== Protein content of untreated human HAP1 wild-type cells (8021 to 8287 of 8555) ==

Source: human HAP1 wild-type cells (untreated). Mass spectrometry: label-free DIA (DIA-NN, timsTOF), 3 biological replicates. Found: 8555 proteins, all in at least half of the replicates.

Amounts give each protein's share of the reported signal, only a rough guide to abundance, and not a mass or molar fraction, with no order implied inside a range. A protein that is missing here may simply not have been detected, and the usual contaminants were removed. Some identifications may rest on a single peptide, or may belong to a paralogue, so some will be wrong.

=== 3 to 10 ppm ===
ATP-binding cassette sub-family C member 10 (ABCC10) [Q5T3U5]; Alpha/beta hydrolase domain-containing protein 17C (ABHD17C) [Q6PCB6]; Disintegrin and metalloproteinase domain-containing protein 22 (ADAM22) [Q9P0K1]; Adhesion G protein-coupled receptor L2 (ADGRL2) [O95490]; 1-acyl-sn-glycerol-3-phosphate acyltransferase gamma (AGPAT3) [Q9NRZ7]; 1-acyl-sn-glycerol-3-phosphate acyltransferase delta (AGPAT4) [Q9NRZ5]; ALX homeobox protein 1 (ALX1) [Q15699]; Ankyrin repeat domain-containing protein 13B (ANKRD13B) [Q86YJ7]; Diamine oxidase [copper-containing] (AOC1) [P19801]; Amyloid-beta A4 precursor protein-binding family A member 3 (APBA3) [O96018]; DNA dC->dU-editing enzyme APOBEC-3C (APOBEC3C) [Q9NRW3]; ADP-ribosylation factor-like protein 13B (ARL13B) [Q3SXY8]; ADP-ribosylation factor-like protein 4A (ARL4A) [P40617]; ADP-ribosylation factor-like protein 5A (ARL5A) [Q9Y689]; Protein ARV1 (ARV1) [Q9H2C2]; Histone-lysine N-methyltransferase ASH1L (ASH1L) [Q9NR48]; Acid-sensing ion channel 1 (ASIC1) [P78348]; Beclin 1-associated autophagy-related key regulator (ATG14) [Q6ZNE5]; Cysteine protease ATG4A (ATG4A) [Q8WYN0]; Copper-transporting ATPase 2 (ATP7B) [P35670]; Ataxin-7-like protein 3 (ATXN7L3) [Q14CW9]; BBSome complex member BBS2 (BBS2) [Q9BXC9]; Bifunctional apoptosis regulator (BFAR) [Q9NZS9]; Protein bicaudal C homolog 1 (BICC1) [Q9H694]; Protein aurora borealis (BORA) [Q6PGQ7]; BTB/POZ domain-containing protein 9 (BTBD9) [Q96Q07]; Protein BTG3 (BTG3) [Q14201]; UPF0449 protein C19orf25 (C19orf25) [Q9UFG5]; Uncharacterized protein C9orf85 (C9orf85) [Q96MD7]; Coiled-coil domain-containing protein 92 (CCDC92) [Q53HC0].
Cyclin-F (CCNF) [P41002]; Serine-rich coiled-coil domain-containing protein 2 (CCSER2) [Q9H7U1]; Platelet glycoprotein 4 (CD36) [P16671]; Cyclin-dependent kinase-like 5 (CDKL5) [O76039]; Centrosomal protein of 164 kDa (CEP164) [Q9UPV0]; Centrosomal protein of 295 kDa (CEP295) [Q9C0D2]; Carbohydrate sulfotransferase 7 (CHST7) [Q9NS84]; Circadian locomoter output cycles protein kaput (CLOCK) [O15516]; COX assembly mitochondrial protein homolog (CMC1) [Q7Z7K0]; CKLF-like MARVEL transmembrane domain-containing protein 8 (CMTM8) [Q8IZV2]; Cytochrome c oxidase assembly factor 5 (COA5) [Q86WW8]; 4-hydroxybenzoate polyprenyltransferase, mitochondrial (COQ2) [Q96H96]; Coronin-2B (CORO2B) [Q9UQ03]; Carbamoyl-phosphate synthase [ammonia], mitochondrial (CPS1) [P31327]; Protein disulfide isomerase CRELD1 (CRELD1) [Q96HD1]; Cryptochrome-2 (CRY2) [Q49AN0]; Chondroitin sulfate N-acetylgalactosaminyltransferase 2 (CSGALNACT2) [Q8N6G5]; Cullin-9 (CUL9) [Q8IWT3]; Deleted in azoospermia-like (DAZL) [Q92904]; Discoidin, CUB and LCCL domain-containing protein 1 (DCBLD1) [Q8N8Z6]; DNA cross-link repair 1A protein (DCLRE1A) [Q6PJP8]; DENN domain-containing protein 1B (DENND1B) [Q6P3S1]; Disks large-associated protein 1 (DLGAP1) [O14490]; Homeobox protein DLX-1 (DLX1) [P56177]; Dystrophia myotonica WD repeat-containing protein (DMWD) [Q09019]; Dual specificity protein phosphatase 19 (DUSP19) [Q8WTR2]; Dual specificity protein phosphatase 22 (DUSP22) [Q9NRW4]; Dual specificity tyrosine-phosphorylation-regulated kinase 2 (DYRK2) [Q92630]; EF-hand calcium-binding domain-containing protein 14 (EFCAB14) [O75071]; EP300-interacting inhibitor of differentiation 1 (EID1) [Q9Y6B2].
Beta-enolase (ENO3) [P13929]; Protein phosphatase EYA4 (EYA4) [O95677]; Protein FAM89A (FAM89A) [Q96GI7]; Tumor necrosis factor receptor superfamily member 6 (FAS) [P25445]; Fibrosin-1-like protein (FBRSL1) [Q9HCM7]; F-box only protein 17 (FBXO17) [Q96EF6]; F-box only protein 44 (FBXO44) [Q9H4M3]; F-box only protein 5 (FBXO5) [Q9UKT4]; Protein fem-1 homolog C (FEM1C) [Q96JP0]; Ferry endosomal RAB5 effector complex subunit 3 (FERRY3) [Q9NQ89]; Acyl-coenzyme A diphosphatase FITM2 (FITM2) [Q8N6M3]; Forkhead box protein N3 (FOXN3) [O00409]; Extracellular matrix organizing protein FRAS1 (FRAS1) [Q86XX4]; GDP-fucose protein O-fucosyltransferase 4 (FUT11) [Q495W5]; Frizzled-3 (FZD3) [Q9NPG1]; Neutral alpha-glucosidase C (GANC) [Q8TET4]; GRB2-associated and regulator of MAPK protein 2 (GAREM2) [Q75VX8]; Growth arrest-specific protein 6 (GAS6) [Q14393]; Guided entry of tail-anchored proteins factor 1 (GET1) [O00258]; Glycoprotein integral membrane protein 1 (GINM1) [Q9NU53]; PDZ domain-containing protein GIPC3 (GIPC3) [Q8TF64]; Gap junction gamma-1 protein (GJC1) [P36383]; Glycine N-acyltransferase-like protein 2 (GLYATL2) [Q8WU03]; Germ cell-less protein-like 1 (GMCL1) [Q96IK5]; Guanine nucleotide-binding protein G(I)/G(S)/G(O) subunit gamma-10 (GNG10) [P50151]; Glutamate receptor ionotropic, kainate 2 (GRIK2) [Q13002]; E3 ubiquitin-protein ligase HACE1 (HACE1) [Q8IYU2]; HUWE1-associated protein modifying stress responses 1 (HAPSTR1) [Q14CZ0]; Hemoglobin subunit theta-1 (HBQ1) [P09105]; Protein HEXIM2 (HEXIM2) [Q96MH2].
Non-histone chromosomal protein HMG-14 (HMGN1) [P05114]; Homeobox protein Hox-D13 (HOXD13) [P35453]; Homologous recombination OB-fold protein (HROB) [Q8N3J3]; Heparan-sulfate 6-O-sulfotransferase 2 (HS6ST2) [Q96MM7]; Antiviral innate immune response effector IFIT1 (IFIT1) [P09914]; Interferon gamma receptor 1 (IFNGR1) [P15260]; Intraflagellar transport protein 70A (IFT70A) [Q86WT1]; INO80 complex subunit D (INO80D) [Q53TQ3]; Phosphatidylinositol polyphosphate 5-phosphatase type IV (INPP5E) [Q9NRR6]; Insulin receptor substrate 2 (IRS2) [Q9Y4H2]; Inositol 1,4,5-trisphosphate-gated calcium channel ITPR1 (ITPR1) [Q14643]; KATNB1-like protein 1 (KATNBL1) [Q9H079]; Katanin-interacting protein (KATNIP) [O60303]; ER lumen protein-retaining receptor 3 (KDELR3) [O43731]; Lysine-specific demethylase 4C (KDM4C) [Q9H3R0]; Kelch-like protein 15 (KLHL15) [Q96M94]; Kelch-like protein 20 (KLHL20) [Q9Y2M5]; Lipid droplet assembly factor 1 (LDAF1) [Q96B96]; Leptin receptor gene-related protein (LEPROT) [O15243]; Lysophosphatidylcholine acyltransferase 2 (LPCAT2) [Q7L5N7]; Phosphatidate phosphatase LPIN2 (LPIN2) [Q92539]; Leucine-rich repeats and immunoglobulin-like domains protein 2 (LRIG2) [O94898]; Leucine-rich repeat-containing protein 34 (LRRC34) [Q8IZ02]; MAD2L1-binding protein (MAD2L1BP) [Q15013]; Mitogen-activated protein kinase kinase kinase 21 (MAP3K21) [Q5TCX8]; Mitogen-activated protein kinase kinase kinase 5 (MAP3K5) [Q99683]; MAP6 domain-containing protein 1 (MAP6D1) [Q9H9H5]; Mitogen-activated protein kinase-binding protein 1 (MAPKBP1) [O60336]; Methyl-CpG-binding domain protein 6 (MBD6) [Q96DN6]; Guanine nucleotide exchange factor DBS (MCF2L) [O15068].
Mitochondrial calcium uniporter regulator 1 (MCUR1) [Q96AQ8]; Microfibril-associated glycoprotein 3 (MFAP3) [P55082]; Major facilitator superfamily domain-containing protein 6 (MFSD6) [Q6ZSS7]; Mesoderm induction early response protein 2 (MIER2) [Q8N344]; Motile sperm domain-containing protein 3 (MOSPD3) [O75425]; Melanoregulin (MREG) [Q8N565]; Phosphatidylinositol-3-phosphate phosphatase MTMR7 (MTMR7) [Q9Y216]; Mitochondrial transcription rescue factor 1 (MTRES1) [Q9P0P8]; Deubiquitinase MYSM1 (MYSM1) [Q5VVJ2]; NAC-alpha domain-containing protein 1 (NACAD) [O15069]; Nucleus accumbens-associated protein 2 (NACC2) [Q96BF6]; Beta-soluble NSF attachment protein (NAPB) [Q9H115]; NBPF family member NBPF9 (NBPF9) [P0DPF3]; Nuclear distribution protein nudE-like 1 (NDEL1) [Q9GZM8]; Protein NDRG1 (NDRG1) [Q92597]; Nidogen-2 (NID2) [Q14112]; Homeobox protein Nkx-6.1 (NKX6-1) [P78426]; Neuroligin-2 (NLGN2) [Q8NFZ4]; Neuromedin-U (NMU) [P48645]; Atrial natriuretic peptide receptor 3 (NPR3) [P17342]; GATOR1 complex protein NPRL2 (NPRL2) [Q8WTW4]; Nuclear receptor-binding protein 2 (NRBP2) [Q9NSY0]; tRNA (cytosine(34)-C(5))-methyltransferase, mitochondrial (NSUN3) [Q9H649]; Noelin-2 (OLFM2) [O95897]; Oxysterol-binding protein-related protein 5 (OSBPL5) [Q9H0X9]; Oncostatin-M-specific receptor subunit beta (OSMR) [Q99650]; Serine/threonine-protein kinase PAK 3 (PAK3) [O75914]; Partner and localizer of BRCA2 (PALB2) [Q86YC2]; Protocadherin beta-5 (PCDHB5) [Q9Y5E4]; Polycomb group RING finger protein 1 (PCGF1) [Q9BSM1].
Period circadian protein homolog 1 (PER1) [O15534]; Protein-glucosylgalactosylhydroxylysine glucosidase (PGGHG) [Q32M88]; PHD finger protein 1 (PHF1) [O43189]; Phosphatidylinositol N-acetylglucosaminyltransferase subunit A (PIGA) [P37287]; N-acetylglucosaminyl-phosphatidylinositol de-N-acetylase (PIGL) [Q9Y2B2]; Phosphatidylinositol N-acetylglucosaminyltransferase subunit Q (PIGQ) [Q9BRB3]; 1-phosphatidylinositol 4,5-bisphosphate phosphodiesterase beta-1 (PLCB1) [Q9NQ66]; 1-phosphatidylinositol 4,5-bisphosphate phosphodiesterase beta-4 (PLCB4) [Q15147]; Pleckstrin homology domain-containing family G member 2 (PLEKHG2) [Q9H7P9]; Phospholipid scramblase 3 (PLSCR3) [Q9NRY6]; Plexin domain-containing protein 2 (PLXDC2) [Q6UX71]; Phorbol-12-myristate-13-acetate-induced protein 1 (PMAIP1) [Q13794]; Paraneoplastic antigen-like protein 8A (PNMA8A) [Q86V59]; DNA-directed RNA polymerase III subunit RPC8 (POLR3H) [Q9Y535]; Protein O-mannosyl-transferase 2 (POMT2) [Q9UKY4]; Protein phosphatase 1 regulatory subunit 12B (PPP1R12B) [O60237]; Protein phosphatase 1 regulatory subunit 3F (PPP1R3F) [Q6ZSY5]; DNA-directed primase/polymerase protein (PRIMPOL) [Q96LW4]; DNA repair protein RAD51 homolog 4 (RAD51D) [O75771]; Retinoic acid receptor alpha (RARA) [P10276]; Ras association domain-containing protein 8 (RASSF8) [Q8NHQ8]; Ribokinase (RBKS) [Q9H477]; RNA-binding protein 48 (RBM48) [Q5RL73]; Calcipressin-3 (RCAN3) [Q9UKA8]; RELT-like protein 1 (RELL1) [Q8IUW5]; DNA-binding protein RFXANK (RFXANK) [O14593]; Ral guanine nucleotide dissociation stimulator-like 2 (RGL2) [O15211]; Regulator of G-protein signaling 12 (RGS12) [O14924]; RING finger protein 11 (RNF11) [Q9Y3C5]; E3 ubiquitin-protein ligase RNF166 (RNF166) [Q96A37].
E3 ubiquitin-protein ligase RNF167 (RNF167) [Q9H6Y7]; Rhotekin-2 (RTKN2) [Q8IZC4]; Retrotransposon Gag-like protein 8A (RTL8A) [Q9BWD3]; Run domain Beclin-1-interacting and cysteine-rich domain-containing protein (RUBCN) [Q92622]; RWD domain-containing protein 2A (RWDD2A) [Q9UIY3]; Ribitol-5-phosphate xylosyltransferase 1 (RXYLT1) [Q9Y2B1]; Short coiled-coil protein (SCOC) [Q9UIL1]; Serologically defined colon cancer antigen 8 (SDCCAG8) [Q86SQ7]; Sestrin-3 (SESN3) [P58005]; Swi5-dependent recombination DNA repair protein 1 homolog (SFR1) [Q86XK3]; Beta-sarcoglycan (SGCB) [Q16585]; Delta-sarcoglycan (SGCD) [Q92629]; SH2 domain-containing protein 5 (SH2D5) [Q6ZV89]; Protein shisa-3 homolog (SHISA3) [A0PJX4]; Shieldin complex subunit 2 (SHLD2) [Q86V20]; Protein Shroom1 (SHROOM1) [Q2M3G4]; Apoptosis regulatory protein Siva (SIVA1) [O15304]; Sodium/bile acid cotransporter 7 (SLC10A7) [Q0GE19]; Excitatory amino acid transporter 3 (SLC1A1) [P43005]; Excitatory amino acid transporter 1 (SLC1A3) [P43003]; Equilibrative nucleoside transporter 3 (SLC29A3) [Q9BZD2]; Solute carrier family 35 member B1 (SLC35B1) [P78383]; Proton-coupled amino acid transporter 1 (SLC36A1) [Q7Z2H8]; Metal cation symporter ZIP8 (SLC39A8) [Q9C0K1]; Small integral membrane protein 8 (SMIM8) [Q96KF7]; Single-strand selective monofunctional uracil DNA glycosylase (SMUG1) [Q53HV7]; Sorting nexin-16 (SNX16) [P57768]; Sorting nexin-21 (SNX21) [Q969T3]; Sorting nexin-29 (SNX29) [Q8TEQ0]; Suppressor of cytokine signaling 2 (SOCS2) [O14508].
Ankyrin repeat domain-containing protein SOWAHC (SOWAHC) [Q53LP3]; Transcription factor SOX-12 (SOX12) [O15370]; Transcription factor Sp4 (SP4) [Q02446]; Spermatogenesis-associated protein 13 (SPATA13) [Q96N96]; SLIT-ROBO Rho GTPase-activating protein 3 (SRGAP3) [O43295]; Calcium-responsive transactivator (SS18L1) [O75177]; Single-stranded DNA-binding protein 4 (SSBP4) [Q9BWG4]; Putative protein SSX6 (SSX6P) [Q7RTT6]; Alpha-N-acetyl-neuraminyl-2,3-beta-galactosyl-1,3-N-acetyl-galactosaminide alpha-2,6-sialyltransferase (ST6GALNAC4) [Q9H4F1]; Syntaxin-2 (STX2) [P32856]; Syntaxin-binding protein 5 (STXBP5) [Q5T5C0]; Transcription initiation protein SPT3 homolog (SUPT3H) [O75486]; Synapsin-2 (SYN2) [Q92777]; TBC1 domain family member 30 (TBC1D30) [Q9Y2I9]; T-box transcription factor TBX1 (TBX1) [O43435]; T-box transcription factor TBX3 (TBX3) [O15119]; Transcription factor 7 (TCF7) [P36402]; Transcriptional enhancer factor TEF-3 (TEAD4) [Q15561]; AP-4 complex accessory subunit Tepsin (TEPSIN) [Q96N21]; Transcription factor AP-2-alpha (TFAP2A) [P05549]; Thyroid hormone receptor alpha (THRA) [P10827]; Tigger transposable element-derived protein 5 (TIGD5) [Q53EQ6]; Transmembrane protein 138 (TMEM138) [Q9NPI0]; Transmembrane protein 39B (TMEM39B) [Q9GZU3]; Meckelin (TMEM67) [Q5HYA8]; Tumor necrosis factor receptor superfamily member 11A (TNFRSF11A) [Q9Y6Q6]; Tubulin polyglutamylase complex subunit 2 (TPGS2) [Q68CL5]; Tumor protein p63-regulated gene 1-like protein (TPRG1L) [Q5T0D9]; Taperin (TPRN) [Q4KMQ1]; TNF receptor-associated factor 5 (TRAF5) [O00463].
Trafficking kinesin-binding protein 1 (TRAK1) [Q9UPV9]; E3 ubiquitin-protein ligase TRIM13 (TRIM13) [O60858]; E3 ubiquitin-protein ligase TRIM37 (TRIM37) [O94972]; Transient receptor potential cation channel subfamily M member 7 (TRPM7) [Q96QT4]; Tuftelin (TUFT1) [Q9NNX1]; UBX domain-containing protein 2A (UBXN2A) [P68543]; UBX domain-containing protein 2B (UBXN2B) [Q14CS0]; Ubiquinol-cytochrome c reductase complex assembly factor 4 (UQCC4) [Q4G0I0]; Ubiquitin carboxyl-terminal hydrolase 54 (USP54) [Q70EL1]; UDP-glucuronic acid decarboxylase 1 (UXS1) [Q8NBZ7]; Zinc finger and BTB domain-containing protein 3 (ZBTB3) [Q9H5J0]; Zinc finger and BTB domain-containing protein 34 (ZBTB34) [Q8NCN2]; Palmitoyltransferase ZDHHC21 (ZDHHC21) [Q8IVQ6]; AN1-type zinc finger protein 2B (ZFAND2B) [Q8WV99]; Zinc finger protein 62 homolog (ZFP62) [Q8NB50]; Zinc finger protein 407 (ZNF407) [Q9C0G0]; Zinc finger protein 414 (ZNF414) [Q96IQ9]; Zinc finger protein 444 (ZNF444) [Q8N0Y2]; Zinc finger protein 445 (ZNF445) [P59923]; Zinc finger protein 483 (ZNF483) [Q8TF39]; Zinc finger protein 552 (ZNF552) [Q9H707]; Zinc finger protein 611 (ZNF611) [Q8N823]; Zinc finger protein 827 (ZNF827) [Q17R98]; Zinc finger HIT domain-containing protein 1 (ZNHIT1) [O43257]; Zinc finger and SCAN domain-containing protein 21 (ZSCAN21) [Q9Y5A6]; Zinc finger and SCAN domain-containing protein 5A (ZSCAN5A) [Q9BUG6]; Zinc finger SWIM domain-containing protein 6 (ZSWIM6) [Q9HCJ5].